XP_426598.2 actin-related protein 2/3 complex subunit 2, Gallus gallus

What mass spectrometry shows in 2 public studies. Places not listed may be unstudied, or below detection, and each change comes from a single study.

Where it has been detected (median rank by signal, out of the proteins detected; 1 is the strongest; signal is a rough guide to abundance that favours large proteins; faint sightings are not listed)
- DF-1 cells; #150 of 2800 (1 study)
- DF-1 cells (Gallus gallus with Infectious bursal disease virus); #250 of 2900 (1 study)
- egg tooth; #570 of 1400 (1 study)
- upper beak epithelium; #660 of 1500 (1 study)